# MRPS26 (Small ribosomal subunit protein mS26), Homo sapiens (entries 1 to 208 of 625)

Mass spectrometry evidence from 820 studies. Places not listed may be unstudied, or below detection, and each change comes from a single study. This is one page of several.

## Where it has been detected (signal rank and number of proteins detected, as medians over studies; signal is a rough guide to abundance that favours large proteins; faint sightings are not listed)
- jejunal enteroids  #110 of 6700 (1 study)
- CHME3 cells  #320 of 3800 (1 study)
- intestinal epithelial cell monolayers  #400 of 5500 (1 study)
- jejunal mucosa  #690 of 6400 (1 study)
- enteroids  #680 of 6300 (1 study)
- jejunal enterocytes  #680 of 6200 (1 study)
- Flp-In T-REx 293 cells  #840 of 8300 (1 study)
- DAOY cells  #880 of 7000 (1 study)
- OE33 cells  #800 of 5500 (1 study)
- colon cancer cells  #930 of 6100 (1 study)
- KM12SM cells  #1100 of 6700 (1 study)
- N/TERT-1 keratinocytes  #1100 of 6900 (1 study)
- LNCaP AI cells  #1200 of 6700 (1 study)
- SK-MEL-28 cells  #1500 of 11000 (1 study)
- KM12C cells  #1200 of 6800 (1 study)
- IMR-90 cells  #1300 of 7500 (1 study)
- HEK293 Flp-In cells  #1400 of 8400 (1 study)
- left ventricle myocardium  #790 of 2800 (1 study)
- RH36 cells  #1000 of 4300 (1 study)
- lung microvascular endothelial cells  #1100 of 4600 (1 study)
- BLM cells  #1400 of 7700 (1 study)
- honeycomb cyst airway  #970 of 3500 (1 study)
- proximal tubular epithelial cells  #1300 of 6400 (1 study)
- SK-MEL-147 cells  #1500 of 8000 (1 study)
- NCI-H1975 cells  #1500 of 7900 (1 study)
- myocardium  #910 of 2800 (1 study)
- occipital artery  #1100 of 4200 (1 study)
- BE(2)-C cells  #1500 of 7400 (1 study)
- SEM cells  #1600 of 8100 (1 study)
- cultured cancer cells  #1600 of 8300 (1 study)
- induced hepatocytes  #1400 of 5900 (1 study)
- SK-MEL-2 cells  #1500 of 6600 (1 study)
- EA.hy926 cells  #1600 of 7900 (2 studies, 1100 to 2100)
- BeWo b30 cells  #1200 of 4000 (1 study)
- A431 cells  #1600 of 7900 (3 studies, 990 to 1700)
- RCC4 cells  #1500 of 6300 (1 study)
- valve interstitial cells  #1600 of 7600 (1 study)
- Huh7 cells (Homo sapiens with MERS coronavirus)  #1600 of 6900 (1 study)
- melanoma tumor  #990 of 2700 (1 study)
- SUM159PT cells  #1500 of 6400 (3 studies, 1100 to 2100)
- QBI-293 cells  #1600 of 7000 (1 study)
- heart left ventricle  #1600 of 6800 (2 studies, 1500 to 1700)
- HT-1080 cells  #1600 of 6600 (4 studies, 1300 to 2700)
- iPSC-derived dopaminergic neurons  #1800 of 8800 (1 study)
- osteosarcoma cells  #1600 of 7100 (1 study)
- ABC-1 cells  #1100 of 3300 (1 study)
- prostate tumor orthograft (Homo sapiens with Mus musculus)  #1100 of 3000 (1 study)
- SNU-387 cells  #1600 of 6300 (2 studies, 470 to 2700)
- HEK293A cells  #1300 of 4400 (1 study)
- interventricular septum  #1500 of 5400 (1 study)
- heart  #1200 of 3500 (4 studies, 710 to 1800)
- MFM223 and MDA-MB-231 cells  #1700 of 6900 (1 study)
- OMM2.3 cells  #1100 of 3300 (1 study)
- right atrium  #1500 of 5200 (2 studies, 1200 to 1700)
- GSC456 glioblastoma stem cells  #1700 of 7000 (1 study)
- Merkel cell carcinoma xenograft tumor (Homo sapiens with Mus musculus)  #2100 of 11000 (1 study)
- luminal progenitor cells  #1600 of 5800 (1 study)
- pericytes (Homo sapiens with Severe acute respiratory syndrome coronavirus 2)  #1700 of 6500 (1 study)
- iPSC-derived cardiomyocytes  #1600 of 6000 (7 studies, 1400 to 4200)
- SW620 cells  #1700 of 6500 (5 studies, 1100 to 2100)
- neurons  #1600 of 5800 (1 study)
- pancreatic cancer cells  #1600 of 6300 (3 studies, 890 to 3100)
- double-positive cells  #1600 of 5800 (1 study)
- pericytes (Homo sapiens with Human immunodeficiency virus 1 with Severe acute respiratory syndrome coronavirus 2)  #1700 of 6500 (1 study)
- kidney  #1400 of 4400 (2 studies, 1200 to 1600)
- CD34+ hematopoietic stem/progenitor cells  #1800 of 7000 (1 study)
- prostate cancer cells  #1400 of 4500 (4 studies, 810 to 1800)
- MEG-01 cells  #1800 of 7300 (2 studies, 1600 to 2100)
- rectal cancer  #1300 of 4000 (1 study)
- LUHMES cells  #1500 of 4700 (2 studies, 1000 to 1900)
- HFFF2 cells (Homo sapiens with Human betaherpesvirus 5)  #1800 of 6800 (1 study)
- SW480 cells  #1800 of 6700 (8 studies, middle half 1600 to 2100)
- prefrontal cortex  #2000 of 8500 (1 study)
- 293T cells  #1900 of 7600 (1 study)
- 293T cells (Homo sapiens with Severe acute respiratory syndrome coronavirus 2)  #1900 of 7600 (1 study)
- OCI cells  #1200 of 2900 (1 study)
- KCNR cells  #2000 of 8700 (1 study)
- entorhinal cortex  #1500 of 4800 (1 study)
- cancer cell lines  #1800 of 6900 (2 studies, 1500 to 2200)
- HEL cells  #1600 of 5500 (1 study)
- trophectoderm-like cells  #2100 of 8600 (1 study)
- differentiated neural progenitor cells  #1700 of 5900 (1 study)
- HepG2 cells  #1800 of 6400 (18 studies, middle half 1600 to 2300)
- giant cell tumor of bone cells  #1900 of 7000 (1 study)
- pluripotent stem cells  #1700 of 5600 (1 study)
- MD55A3 cells  #2000 of 7700 (1 study)
- HEK293 cells  #1900 of 6900 (35 studies, middle half 1300 to 2500)
- SW1463 cells  #2100 of 8600 (1 study)
- gastric cancer cell lines  #2000 of 7500 (1 study)
- KYSE-270 cells  #2100 of 8300 (1 study)
- pericytes  #1800 of 6500 (1 study)
- stem cell-derived islets  #1600 of 4700 (1 study)
- Calu-3 cells  #2000 of 7400 (2 studies)
- MCF10A cells  #1900 of 6800 (6 studies, 800 to 3600)
- Huh7 cells (Homo sapiens with Severe acute respiratory syndrome coronavirus 2)  #1800 of 5900 (2 studies, 1700 to 1800)
- mobilized peripheral blood CD34+ cells  #2100 of 8300 (1 study)
- cardiac microtissue  #1300 of 3300 (1 study)
- Mast97 cells  #2200 of 8700 (1 study)
- HSMM-C3 cells  #1500 of 4100 (1 study)
- embryonic stem cells  #2000 of 7100 (6 studies, 1600 to 2700)
- bone marrow plasma cells  #1700 of 4900 (2 studies, 1500 to 1800)
- VL-17A cells  #1900 of 6100 (1 study)
- LNCaP cells  #1800 of 6000 (7 studies, 1500 to 4100)
- amniotic fluid cells  #1200 of 2700 (1 study)
- A549 cells (Homo sapiens with Human adenovirus C serotype 5)  #1800 of 5600 (1 study)
- A2780 cells  #2100 of 7300 (3 studies, 2100 to 2300)
- Huh7 cells (Homo sapiens with SARS coronavirus)  #2000 of 6500 (1 study)
- MCF7 and T47D cells  #2100 of 7400 (1 study)
- A549 cells (Homo sapiens with Influenza A virus)  #2100 of 7100 (4 studies, 1800 to 2200)
- HAP1 cells  #2100 of 7100 (10 studies, middle half 1900 to 2600)
- K562 cells  #1900 of 6100 (19 studies, middle half 1600 to 2700)
- HFFF2 cells  #2000 of 6700 (1 study)
- OCI-AML3 cells  #1800 of 5100 (2 studies, 830 to 2700)
- liver sinusoidal endothelial cells  #2100 of 6800 (1 study)
- metastatic tumor  #1100 of 2100 (1 study)
- left atrium  #1800 of 5300 (1 study)
- HL-60 cells  #1900 of 5700 (3 studies, 1600 to 3200)
- RD cells  #2200 of 7700 (2 studies, 1100 to 3400)
- T-REx-293 cells  #2100 of 7100 (2 studies, 1900 to 2400)
- 1BR3-hTERT cells  #2200 of 7400 (1 study)
- MV4-11 cells  #2000 of 6300 (6 studies, 760 to 2800)
- Flp-In 293 cells  #2200 of 7700 (1 study)
- prostate cancer organoids  #2100 of 7100 (1 study)
- acute myeloid leukemia cells  #1700 of 4300 (1 study)
- temporal artery  #1700 of 4200 (1 study)
- MDA-MB-436 cells  #1000 of 1600 (1 study)
- colon mucosa  #1700 of 4200 (1 study)
- renal proximal tubular epithelial cells  #2200 of 7500 (1 study)
- JJN-3 cells  #2400 of 8400 (1 study)
- 22Rv1 cells  #1900 of 5600 (6 studies, 1300 to 2400)
- stem cell-derived cerebral organoids  #1900 of 5600 (1 study)
- BT-20 cells  #2000 of 6000 (2 studies, 1700 to 2300)
- OECM-1 cells  #2100 of 6700 (1 study)
- MAST109 cells  #2400 of 8700 (1 study)
- RPMI-8226 cells  #2000 of 6200 (2 studies)
- iPSC-derived podocytes  #1500 of 3400 (1 study)
- mesenchymal stem cells  #2200 of 6900 (2 studies, 1900 to 2400)
- Huh1 cells  #2000 of 5900 (2 studies, 1800 to 2200)
- A375R cells  #2000 of 5600 (1 study)
- medulloblastoma tumor  #2400 of 8300 (1 study)
- limbal epithelial stem cells  #1700 of 4100 (1 study)
- neural progenitor cells  #2300 of 7300 (3 studies, 2200 to 2600)
- NCI-H2030 cells  #2100 of 6200 (1 study)
- Calu-3 cells (Homo sapiens with Severe acute respiratory syndrome coronavirus 2)  #2300 of 7400 (3 studies, 2100 to 3500)
- CD4+ CAR-T cells  #1900 of 5100 (1 study)
- JHOC-5 cells  #2200 of 6900 (2 studies, 2100 to 2300)
- LX-2 cells  #2300 of 7300 (2 studies, 1400 to 3200)
- leukemic stem/progenitor cells  #2400 of 7800 (1 study)
- transplanted colon organoids  #1800 of 4700 (1 study)
- hepatocyte-like cells  #1500 of 3300 (1 study)
- B-ALL cells  #1100 of 1800 (1 study)
- A549-ACE2 cells (Homo sapiens with Severe acute respiratory syndrome coronavirus 2)  #2000 of 5700 (3 studies, 1700 to 2200)
- CA1 region of hippocampus  #2000 of 5300 (1 study)
- LP-1 cells  #2400 of 8100 (1 study)
- SH-SY5Y cells  #2300 of 7500 (13 studies, middle half 2000 to 2600)
- hematopoietic stem cells  #1600 of 3500 (1 study)
- KM12L4a cells  #2000 of 5600 (1 study)
- colon goblet cells  #2200 of 6800 (1 study)
- HPAF-II cells  #1600 of 3400 (2 studies, 920 to 2300)
- MCF-7 cells  #2100 of 5900 (21 studies, middle half 1600 to 2500)
- SK-BR-3 cells  #2000 of 5600 (3 studies, 620 to 3300)
- urothelial cells  #2400 of 7500 (1 study)
- U251 cells  #2200 of 6600 (2 studies, 1200 to 3300)
- PSN1 cells  #2600 of 8900 (1 study)
- DKFZ-BT40 cells  #2100 of 5600 (1 study)
- AGS cells  #2000 of 5300 (3 studies, 1900 to 2800)
- DKFZ-BT66 cells  #2100 of 5700 (1 study)
- renal proximal tubular epithelial cells (Homo sapiens with BK polyomavirus)  #2400 of 7500 (1 study)
- LS180 cells  #2900 of 11000 (1 study)
- WaGa cells (Homo sapiens with Merkel cell polyomavirus)  #1800 of 4200 (1 study)
- coronary artery endothelial cells  #1900 of 4700 (3 studies, 1800 to 2600)
- imBMEP-A cells  #1600 of 3500 (1 study)
- SK-N-BE(2) cells  #2200 of 6600 (2 studies, 2200 to 2300)
- A549 cells  #2300 of 6900 (21 studies, middle half 1900 to 2800)
- HMC3 cells  #2500 of 8100 (2 studies, 1800 to 3300)
- A549-ACE2 cells (Homo sapiens with Severe acute respiratory syndrome-related coronavirus)  #2100 of 5700 (1 study)
- WM239A cells  #2400 of 7200 (1 study)
- urothelial cells (Homo sapiens with BK polyomavirus)  #2400 of 7500 (1 study)
- colon organoids  #2100 of 5400 (2 studies, 1900 to 2200)
- iPSC-derived cardiac cells  #2300 of 6800 (1 study)
- induced neurons  #2500 of 7600 (3 studies, 1100 to 3700)
- pancreatic neuroendocrine neoplasm  #2400 of 7000 (1 study)
- keratinocytes  #1800 of 4300 (3 studies, 1400 to 1900)
- AMO-1 cells  #1800 of 3900 (2 studies, 820 to 2700)
- A375 cells  #2200 of 6000 (12 studies, middle half 2000 to 2600)
- iPSC-derived midbrain dopaminergic neurons  #2300 of 6800 (2 studies, 2200 to 2500)
- SD-1 cells  #2100 of 5700 (1 study)
- mammary xenograft tumor (Homo sapiens with Mus musculus)  #2600 of 8100 (1 study)
- HEK293T cells  #2200 of 5700 (35 studies, middle half 1700 to 2400)
- OCI-Ly1 cells  #2600 of 7900 (1 study)
- podocytes  #1600 of 2900 (1 study)
- hepatic progenitor cells  #1700 of 3400 (1 study)
- H1299 cells  #2500 of 7300 (3 studies, 2000 to 2500)
- HT-29 cells  #2500 of 7500 (5 studies, 1500 to 3000)
- NALM-6 cells  #2600 of 8100 (1 study)
- iPSC-derived macrophages  #2500 of 7200 (2 studies, 1500 to 3400)
- left atrial appendage  #1400 of 2200 (1 study)
- A549-ACE2 cells  #2200 of 5700 (3 studies, 1700 to 2300)
- liver spheroids  #2300 of 5900 (1 study)
- colorectal cancer organoids  #2300 of 6300 (2 studies, 1700 to 3000)
- osteoblasts  #2500 of 7100 (1 study)
- perirhinal cortex  #2100 of 4900 (1 study)
- kidney cortex  #2300 of 6200 (1 study)
- lung tumor  #2400 of 6800 (2 studies, 1200 to 3700)
- lymphoma cell lines  #2800 of 9100 (1 study)
- astrocytes (Homo sapiens with Human immunodeficiency virus 1 with Severe acute respiratory syndrome coronavirus 2)  #2200 of 5600 (1 study)
- H460 cells  #2400 of 6500 (1 study)
- PLB-985 cells  #2300 of 5900 (1 study)